**G3PRY9, Prothrombin in Gasterosteus aculeatus**

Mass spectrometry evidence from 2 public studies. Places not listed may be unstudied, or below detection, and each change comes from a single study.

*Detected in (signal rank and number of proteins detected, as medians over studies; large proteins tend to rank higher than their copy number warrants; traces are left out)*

- body cavity fluid (Gasterosteus aculeatus with Schistocephalus solidus) | no. 34 of 180 (1 study)
- body cavity fluid | no. 40 of 150 (1 study)
- gill | no. 140 of 1200 (1 study)